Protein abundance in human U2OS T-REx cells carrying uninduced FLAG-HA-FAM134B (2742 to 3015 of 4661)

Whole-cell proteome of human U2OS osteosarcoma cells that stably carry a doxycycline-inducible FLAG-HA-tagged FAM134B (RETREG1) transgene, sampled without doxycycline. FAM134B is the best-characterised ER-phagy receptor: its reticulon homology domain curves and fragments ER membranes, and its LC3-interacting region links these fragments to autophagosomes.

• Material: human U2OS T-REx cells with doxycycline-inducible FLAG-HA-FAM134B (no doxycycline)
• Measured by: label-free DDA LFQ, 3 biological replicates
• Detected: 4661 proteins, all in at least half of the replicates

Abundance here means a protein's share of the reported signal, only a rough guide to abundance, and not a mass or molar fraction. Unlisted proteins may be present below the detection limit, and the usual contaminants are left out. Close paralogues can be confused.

| symbol | protein name | amount (ppm) | found in |
| --- | --- | --- | --- |
| SACS | Sacsin | 18 | 3/3 |
| CHM | Rab proteins geranylgeranyltransferase component A 1 | 18 | 3/3 |
| CHMP3 | Charged multivesicular body protein 3 | 18 | 3/3 |
| GCFC2 | Intron Large complex component GCFC2 | 18 | 3/3 |
| DCTN5 | Dynactin subunit 5 | 18 | 3/3 |
| TARS2 | Threonine--tRNA ligase, mitochondrial | 18 | 3/3 |
| HCCS | Holocytochrome c-type synthase | 18 | 3/3 |
| MRPL48 | Large ribosomal subunit protein mL48 | 18 | 3/3 |
| GUF1 | Translation factor GUF1, mitochondrial | 18 | 3/3 |
| FXN | Frataxin, mitochondrial | 18 | 3/3 |
| YME1L1 | ATP-dependent zinc metalloprotease YME1L1 | 18 | 3/3 |
| PRMT7 | Protein arginine N-methyltransferase 7 | 18 | 3/3 |
| TIA1 | Cytotoxic granule associated RNA binding protein TIA1 | 18 | 3/3 |
| SAC3D1 | SAC3 domain-containing protein 1 | 18 | 3/3 |
| MRPL21 | Large ribosomal subunit protein bL21m | 18 | 3/3 |
| NDUFB10 | NADH dehydrogenase [ubiquinone] 1 beta subcomplex subunit 10 | 18 | 3/3 |
| LYAR | Cell growth-regulating nucleolar protein | 18 | 3/3 |
| WDFY1 | WD repeat and FYVE domain-containing protein 1 | 18 | 3/3 |
| METTL17 | Ribosome assembly protein METTL17, mitochondrial | 18 | 3/3 |
| EYA3 | Protein phosphatase EYA3 | 18 | 3/3 |
| CHTF18 | Chromosome transmission fidelity protein 18 homolog | 18 | 3/3 |
| UPF2 | Regulator of nonsense transcripts 2 | 18 | 3/3 |
| ANKFY1 | Rabankyrin-5 | 18 | 3/3 |
| SDF4 | 45 kDa calcium-binding protein | 18 | 3/3 |
| LSG1 | Large subunit GTPase 1 homolog | 18 | 3/3 |
| OSTF1 | Osteoclast-stimulating factor 1 | 18 | 3/3 |
| MAN2B1 | Lysosomal alpha-mannosidase | 18 | 3/3 |
| MORF4L1 | Mortality factor 4-like protein 1 | 18 | 3/3 |
| SH3PXD2B | SH3 and PX domain-containing protein 2B | 18 | 3/3 |
| RCN3 | Reticulocalbin-3 | 18 | 3/3 |
| MED12 | Mediator of RNA polymerase II transcription subunit 12 | 18 | 3/3 |
| RRAGC/RRAGD | Ras-related GTP-binding protein C | 18 | 3/3 |
| ALDH16A1 | Aldehyde dehydrogenase family 16 member A1 | 18 | 3/3 |
| RWDD1 | RWD domain-containing protein 1 | 18 | 3/3 |
| NEDD1 | Protein NEDD1 | 18 | 3/3 |
| EXOSC1 | Exosome complex component CSL4 | 18 | 3/3 |
| TSC22D2 | TSC22 domain family protein 2 | 18 | 3/3 |
| PRPF6 | Pre-mRNA-processing factor 6 | 18 | 3/3 |
| RBIS | Ribosomal biogenesis factor | 17 | 3/3 |
| AP1S1 | AP-1 complex subunit sigma-1A | 17 | 3/3 |
| HEXB | Beta-hexosaminidase subunit beta | 17 | 3/3 |
| COL6A1 | Collagen alpha-1(VI) chain | 17 | 3/3 |
| ERGIC3 | Endoplasmic reticulum-Golgi intermediate compartment protein 3 | 17 | 3/3 |
| MIPEP | Mitochondrial intermediate peptidase | 17 | 3/3 |
| SGTB | Small glutamine-rich tetratricopeptide repeat-containing protein beta | 17 | 3/3 |
| BLM | RecQ-like DNA helicase BLM | 17 | 2/3 |
| TACC1 | Transforming acidic coiled-coil-containing protein 1 | 17 | 3/3 |
| DIAPH3 | Protein diaphanous homolog 3 | 17 | 3/3 |
| FSD1 | Fibronectin type III and SPRY domain-containing protein 1 | 17 | 3/3 |
| PEX3 | Peroxisomal biogenesis factor 3 | 17 | 3/3 |
| ASL | Argininosuccinate lyase | 17 | 3/3 |
| ADGRE5 | Adhesion G protein-coupled receptor E5 | 17 | 3/3 |
| PAF1 | RNA polymerase II-associated factor 1 homolog | 17 | 3/3 |
| TBC1D1 | TBC1 domain family member 1 | 17 | 3/3 |
| IK | Protein Red | 17 | 3/3 |
| AJUBA | LIM domain-containing protein ajuba | 17 | 3/3 |
| EPM2AIP1 | EPM2A-interacting protein 1 | 17 | 3/3 |
| ELOVL1 | Very long chain fatty acid elongase 1 | 17 | 3/3 |
| CDH2 | Cadherin-2 | 17 | 3/3 |
| ARIH2 | E3 ubiquitin-protein ligase ARIH2 | 17 | 3/3 |
| POP1 | Ribonucleases P/MRP protein subunit POP1 | 17 | 3/3 |
| RNF213 | E3 ubiquitin-protein ligase RNF213 | 17 | 3/3 |
| IREB2 | Iron-responsive element-binding protein 2 | 17 | 3/3 |
| MTX1 | Metaxin-1 | 17 | 3/3 |
| PAK4 | Serine/threonine-protein kinase PAK 4 | 17 | 3/3 |
| GRK2 | Beta-adrenergic receptor kinase 1 | 17 | 3/3 |
| STAG2 | Cohesin subunit SA-2 | 17 | 3/3 |
| RNASEH2C | Ribonuclease H2 subunit C | 17 | 3/3 |
| KYAT3 | Kynurenine--oxoglutarate transaminase 3 | 17 | 3/3 |
| OSBPL8 | Oxysterol-binding protein-related protein 8 | 17 | 3/3 |
| MRPL20 | Large ribosomal subunit protein bL20m | 17 | 3/3 |
| PPIE | Peptidyl-prolyl cis-trans isomerase E | 17 | 3/3 |
| HMCES | Abasic site processing protein HMCES | 17 | 3/3 |
| SDF2 | Stromal cell-derived factor 2 | 17 | 3/3 |
| STK26 | Serine/threonine-protein kinase 26 | 17 | 3/3 |
| UBASH3B | Ubiquitin-associated and SH3 domain-containing protein B | 17 | 3/3 |
| FSTL1 | Follistatin-related protein 1 | 17 | 3/3 |
| RSRC2 | Arginine/serine-rich coiled-coil protein 2 | 17 | 3/3 |
| SMNDC1 | Survival of motor neuron-related-splicing factor 30 | 17 | 3/3 |
| GOSR2 | Golgi SNAP receptor complex member 2 | 17 | 3/3 |
| HPF1 | Histone PARylation factor 1 | 17 | 3/3 |
| POLR3B | DNA-directed RNA polymerase III subunit RPC2 | 17 | 3/3 |
| THOC3 | THO complex subunit 3 | 17 | 3/3 |
| PYM1 | Partner of Y14 and mago | 17 | 3/3 |
| LSM14B | Protein LSM14 homolog B | 17 | 3/3 |
| EPHB2 | Ephrin type-B receptor 2 | 17 | 3/3 |
| CMBL | Carboxymethylenebutenolidase homolog | 17 | 3/3 |
| CPSF2 | Cleavage and polyadenylation specificity factor subunit 2 | 17 | 3/3 |
| MRPL23 | Large ribosomal subunit protein uL23m | 17 | 3/3 |
| NOL11 | Nucleolar protein 11 | 17 | 3/3 |
| CSTF2T | Cleavage stimulation factor subunit 2 tau variant | 17 | 3/3 |
| SCPEP1 | Retinoid-inducible serine carboxypeptidase | 17 | 3/3 |
| TTI2 | TELO2-interacting protein 2 | 17 | 3/3 |
| BCAP29 | B-cell receptor-associated protein 29 | 17 | 3/3 |
| NGLY1 | Peptide-N(4)-(N-acetyl-beta-glucosaminyl)asparagine amidase | 17 | 3/3 |
| PPP6R1 | Serine/threonine-protein phosphatase 6 regulatory subunit 1 | 17 | 3/3 |
| COX20 | Cytochrome c oxidase assembly protein COX20, mitochondrial | 17 | 3/3 |
| POLR2L | DNA-directed RNA polymerases I, II, and III subunit RPABC5 | 17 | 3/3 |
| NOA1 | Nitric oxide-associated protein 1 | 17 | 3/3 |
| ASF1A/ASF1B | Histone chaperone ASF1A | 16 | 3/3 |
| SLC27A4 | Long-chain fatty acid transport protein 4 | 16 | 3/3 |
| CENPM | Centromere protein M | 16 | 3/3 |
| POMK | Protein O-mannose kinase | 16 | 3/3 |
| FANCD2 | Fanconi anemia group D2 protein | 16 | 3/3 |
| LYRM7 | Complex III assembly factor LYRM7 | 16 | 3/3 |
| NFKBIE | NF-kappa-B inhibitor epsilon | 16 | 3/3 |
| TRAPPC5 | Trafficking protein particle complex subunit 5 | 16 | 3/3 |
| WDR26 | WD repeat-containing protein 26 | 16 | 3/3 |
| STRN4 | Striatin-4 | 16 | 3/3 |
| TTC3 | E3 ubiquitin-protein ligase TTC3 | 16 | 3/3 |
| UBE2Q1 | Ubiquitin-conjugating enzyme E2 Q1 | 16 | 3/3 |
| TMEM126A | Transmembrane protein 126A | 16 | 3/3 |
| DDX12P/DDX11/DDX11L8 | Putative ATP-dependent DNA helicase DDX12 | 16 | 3/3 |
| TFB2M | Dimethyladenosine transferase 2, mitochondrial | 16 | 3/3 |
| SMG9 | Nonsense-mediated mRNA decay factor SMG9 | 16 | 3/3 |
| PLBD2 | Putative phospholipase B-like 2 | 16 | 3/3 |
| HEXA | Beta-hexosaminidase subunit alpha | 16 | 3/3 |
| FADS1 | Acyl-CoA (8-3)-desaturase | 16 | 3/3 |
| POLR2D | DNA-directed RNA polymerase II subunit RPB4 | 16 | 3/3 |
| RHOT1 | Mitochondrial Rho GTPase 1 | 16 | 3/3 |
| SUMO3 | Small ubiquitin-related modifier 3 | 16 | 3/3 |
| TAB2 | TGF-beta-activated kinase 1 and MAP3K7-binding protein 2 | 16 | 3/3 |
| ITSN2 | Intersectin-2 | 16 | 3/3 |
| OTUD6B | Deubiquitinase OTUD6B | 16 | 3/3 |
| FNTB | Protein farnesyltransferase subunit beta | 16 | 3/3 |
| TAPBP | Tapasin | 16 | 3/3 |
| GCA | Grancalcin | 16 | 3/3 |
| RABGAP1 | Rab GTPase-activating protein 1 | 16 | 3/3 |
| IBA57 | Iron-sulfur cluster assembly factor IBA57, mitochondrial | 16 | 3/3 |
| PURA | Transcriptional activator protein Pur-alpha | 16 | 3/3 |
| ACADS | Short-chain specific acyl-CoA dehydrogenase, mitochondrial | 16 | 3/3 |
| NDUFV2 | NADH dehydrogenase [ubiquinone] flavoprotein 2, mitochondrial | 16 | 3/3 |
| PRPF38A | Pre-mRNA-splicing factor 38A | 16 | 3/3 |
| TMSB15B/TMSB15A | Thymosin beta-15B | 16 | 3/3 |
| CLPTM1L | Lipid scramblase CLPTM1L | 16 | 3/3 |
| TMTC3 | Protein O-mannosyl-transferase TMTC3 | 16 | 3/3 |
| ATXN2 | Ataxin-2 | 16 | 3/3 |
| GTF3C1 | General transcription factor 3C polypeptide 1 | 16 | 3/3 |
| RPS6KA3 | Ribosomal protein S6 kinase alpha-3 | 16 | 3/3 |
| XRN1 | 5'-3' exoribonuclease 1 | 16 | 3/3 |
| ECE1 | Endothelin-converting enzyme 1 | 16 | 3/3 |
| NARS2 | Asparaginyl-tRNA synthetase | 16 | 3/3 |
| PRPF4 | U4/U6 small nuclear ribonucleoprotein Prp4 | 16 | 3/3 |
| CUX1 | Homeobox protein cut-like 1 | 16 | 3/3 |
| LAMTOR4 | Ragulator complex protein LAMTOR4 | 16 | 3/3 |
| SUPT4H1 | Transcription elongation factor SPT4 | 16 | 3/3 |
| CHMP6 | Charged multivesicular body protein 6 | 16 | 3/3 |
| SURF4 | Surfeit locus protein 4 | 16 | 3/3 |
| EIF1B | Eukaryotic translation initiation factor 1b | 16 | 3/3 |
| STX18 | Syntaxin-18 | 16 | 3/3 |
| EXOSC7 | Exosome complex component RRP42 | 16 | 3/3 |
| TBK1 | Serine/threonine-protein kinase TBK1 | 16 | 3/3 |
| MCRIP1 | Mapk-regulated corepressor-interacting protein 1 | 16 | 3/3 |
| MCCC1 | Methylcrotonoyl-CoA carboxylase subunit alpha, mitochondrial | 16 | 3/3 |
| TMX3 | Protein disulfide-isomerase TMX3 | 16 | 3/3 |
| EXOSC8 | Exosome complex component RRP43 | 16 | 3/3 |
| MIA3 | Transport and Golgi organization protein 1 homolog | 16 | 3/3 |
| POLR2I | DNA-directed RNA polymerase II subunit RPB9 | 16 | 3/3 |
| MRI1 | Methylthioribose-1-phosphate isomerase | 16 | 3/3 |
| MICAL2 | [F-actin]-monooxygenase MICAL2 | 16 | 3/3 |
| PRPF3 | U4/U6 small nuclear ribonucleoprotein Prp3 | 16 | 3/3 |
| SEL1L | Protein sel-1 homolog 1 | 16 | 3/3 |
| SORBS3 | Vinexin | 15 | 3/3 |
| DNAJC1 | DnaJ homolog subfamily C member 1 | 15 | 3/3 |
| L3HYPDH | Trans-3-hydroxy-L-proline dehydratase | 15 | 3/3 |
| PRRC2A | Protein PRRC2A | 15 | 3/3 |
| RNGTT | mRNA-capping enzyme | 15 | 3/3 |
| STX3 | Syntaxin-3 | 15 | 3/3 |
| KANK2 | KN motif and ankyrin repeat domain-containing protein 2 | 15 | 3/3 |
| TCF25 | Ribosome quality control complex subunit TCF25 | 15 | 3/3 |
| TGFB1 | Transforming growth factor beta-1 proprotein | 15 | 3/3 |
| ORC3 | Origin recognition complex subunit 3 | 15 | 3/3 |
| SEC61A1 | Protein transport protein Sec61 subunit alpha isoform 1 | 15 | 3/3 |
| SKIC3 | Superkiller complex protein 3 | 15 | 3/3 |
| PNO1 | RNA-binding protein PNO1 | 15 | 3/3 |
| BCAM | Basal cell adhesion molecule | 15 | 3/3 |
| FAM98A | Protein FAM98A | 15 | 3/3 |
| COG1 | Conserved oligomeric Golgi complex subunit 1 | 15 | 3/3 |
| BCL2L13 | Bcl-2-like protein 13 | 15 | 3/3 |
| SNX18 | Sorting nexin-18 | 15 | 3/3 |
| RRP9 | U3 small nucleolar RNA-interacting protein 2 | 15 | 3/3 |
| FNBP1L | Formin-binding protein 1-like | 15 | 3/3 |
| HEATR6 | HEAT repeat-containing protein 6 | 15 | 3/3 |
| NCSTN | Nicastrin | 15 | 3/3 |
| NF2 | Merlin | 15 | 3/3 |
| MTRR | Methionine synthase reductase | 15 | 3/3 |
| TRAF6 | TNF receptor-associated factor 6 | 15 | 3/3 |
| CNOT3 | CCR4-NOT transcription complex subunit 3 | 15 | 3/3 |
| RABL6 | Rab-like protein 6 | 15 | 3/3 |
| PRKAB2 | 5'-AMP-activated protein kinase subunit beta-2 | 15 | 3/3 |
| UNG | Uracil-DNA glycosylase | 15 | 3/3 |
| CALCOCO2 | Calcium-binding and coiled-coil domain-containing protein 2 | 15 | 3/3 |
| SURF2 | Surfeit locus protein 2 | 15 | 3/3 |
| HTRA2 | Serine protease HTRA2, mitochondrial | 15 | 3/3 |
| HYPK | Huntingtin-interacting protein K | 15 | 3/3 |
| DDRGK1 | DDRGK domain-containing protein 1 | 15 | 3/3 |
| GEMIN6 | Gem-associated protein 6 | 15 | 3/3 |
| NUP188 | Nucleoporin NUP188 | 15 | 3/3 |
| METTL13 | eEF1A lysine and N-terminal methyltransferase | 15 | 3/3 |
| AXL | Tyrosine-protein kinase receptor UFO | 15 | 3/3 |
| TBPL1 | TATA box-binding protein-like 1 | 15 | 3/3 |
| ABHD12 | Lysophosphatidylserine lipase ABHD12 | 15 | 3/3 |
| UCHL5 | Ubiquitin carboxyl-terminal hydrolase isozyme L5 | 15 | 3/3 |
| ELMO2 | Engulfment and cell motility protein 2 | 15 | 3/3 |
| PRPF38B | Pre-mRNA-splicing factor 38B | 15 | 3/3 |
| NUMA1 | Nuclear mitotic apparatus protein 1 | 15 | 3/3 |
| DNAJB12 | DnaJ homolog subfamily B member 12 | 15 | 3/3 |
| VPS18 | Vacuolar protein sorting-associated protein 18 homolog | 15 | 3/3 |
| DHX57 | Putative ATP-dependent RNA helicase DHX57 | 15 | 3/3 |
| YTHDF3 | YTH domain-containing family protein 3 | 15 | 3/3 |
| RBMX/RBMXL1 | RNA-binding motif protein, X chromosome | 15 | 3/3 |
| LRCH3 | DISP complex protein LRCH3 | 15 | 3/3 |
| MPC2 | Mitochondrial pyruvate carrier 2 | 15 | 3/3 |
| FAM3C | Protein FAM3C | 15 | 3/3 |
| SPATA20 | Spermatogenesis-associated protein 20 | 15 | 3/3 |
| USP13 | Ubiquitin carboxyl-terminal hydrolase 13 | 15 | 3/3 |
| PIR | Pirin | 15 | 3/3 |
| ARL1 | ADP-ribosylation factor-like protein 1 | 15 | 3/3 |
| CASP2 | Caspase-2 | 15 | 3/3 |
| NPTN | Neuroplastin | 15 | 3/3 |
| SSR2 | Translocon-associated protein subunit beta | 14 | 3/3 |
| MLLT1 | Protein ENL | 14 | 3/3 |
| MON2 | Protein MON2 homolog | 14 | 3/3 |
| WDR45B | WD repeat domain phosphoinositide-interacting protein 3 | 14 | 3/3 |
| ASAP1 | Arf-GAP with SH3 domain, ANK repeat and PH domain-containing protein 1 | 14 | 3/3 |
| HNRNPH3 | Heterogeneous nuclear ribonucleoprotein H3 | 14 | 3/3 |
| RIMOC1 | RAB7A-interacting MON1-CCZ1 complex subunit 1 | 14 | 3/3 |
| MYO9B | Unconventional myosin-IXb | 14 | 3/3 |
| ALG1 | Chitobiosyldiphosphodolichol beta-mannosyltransferase | 14 | 3/3 |
| SHTN1 | Shootin-1 | 14 | 3/3 |
| FKBP9 | Peptidyl-prolyl cis-trans isomerase FKBP9 | 14 | 3/3 |
| AURKA | Aurora kinase A | 14 | 3/3 |
| LGALSL | Galectin-related protein | 14 | 3/3 |
| HIP1 | Huntingtin-interacting protein 1 | 14 | 3/3 |
| MTDH | Protein LYRIC | 14 | 3/3 |
| HMOX1 | Heme oxygenase 1 | 14 | 3/3 |
| DR1 | Protein Dr1 | 14 | 3/3 |
| MICOS10 | MICOS complex subunit MIC10 | 14 | 3/3 |
| TBCC | Tubulin-specific chaperone C | 14 | 3/3 |
| AP2A2 | AP-2 complex subunit alpha-2 | 14 | 3/3 |
| NT5DC2 | 5'-nucleotidase domain-containing protein 2 | 14 | 3/3 |
| CYB5R1 | NADH-cytochrome b5 reductase 1 | 14 | 3/3 |
| EBP | 3-beta-hydroxysteroid-Delta(8),Delta(7)-isomerase | 14 | 3/3 |
| EXOSC3 | Exosome complex component RRP40 | 14 | 3/3 |
| SIRPA/SIRPB1 | Tyrosine-protein phosphatase non-receptor type substrate 1 | 14 | 3/3 |
| USP16 | Ubiquitin carboxyl-terminal hydrolase 16 | 14 | 3/3 |
| ADAM10 | Disintegrin and metalloproteinase domain-containing protein 10 | 14 | 3/3 |
| TAX1BP1 | Tax1-binding protein 1 | 14 | 3/3 |
| PARP4 | Protein mono-ADP-ribosyltransferase PARP4 | 14 | 3/3 |
| GTF2A2 | Transcription initiation factor IIA subunit 2 | 14 | 3/3 |
| BOLA3 | BolA-like protein 3 | 14 | 3/3 |
| STAT5B/STAT5A | Signal transducer and activator of transcription 5B | 14 | 3/3 |
| ZFR | Zinc finger RNA-binding protein | 14 | 3/3 |
| RPUSD2 | Pseudouridylate synthase RPUSD2 | 14 | 3/3 |
| ALDH5A1 | Succinate-semialdehyde dehydrogenase, mitochondrial | 14 | 3/3 |
| CASP3 | Caspase-3 | 14 | 3/3 |
| FAR1 | Fatty acyl-CoA reductase 1 | 14 | 3/3 |
| RAP2B | Ras-related protein Rap-2b | 14 | 3/3 |
| FRG1 | Protein FRG1 | 14 | 3/3 |
| NDUFB4 | NADH dehydrogenase [ubiquinone] 1 beta subcomplex subunit 4 | 14 | 3/3 |
| ARID1A | AT-rich interactive domain-containing protein 1A | 14 | 3/3 |
| NCOR1 | Nuclear receptor corepressor 1 | 14 | 3/3 |
| MRPS14 | Small ribosomal subunit protein uS14m | 14 | 3/3 |
| GNPAT | Dihydroxyacetone phosphate acyltransferase | 14 | 3/3 |
| TRAFD1 | TRAF-type zinc finger domain-containing protein 1 | 14 | 3/3 |
| NAF1 | H/ACA ribonucleoprotein complex non-core subunit NAF1 | 14 | 3/3 |
| ACYP1 | Acylphosphatase-1 | 14 | 3/3 |
| FUNDC2 | FUN14 domain-containing protein 2 | 14 | 3/3 |
| POLR2M | DNA-directed RNA polymerase II subunit GRINL1A, isoforms 4/5 | 14 | 3/3 |
| ATXN3 | Ataxin-3 | 14 | 3/3 |
| PRKCD | Protein kinase C delta type | 14 | 3/3 |
| SLC35F6 | Solute carrier family 35 member F6 | 14 | 3/3 |
| MRPL30 | Large ribosomal subunit protein uL30m | 14 | 3/3 |
| NOP56 | Nucleolar protein 56 | 14 | 3/3 |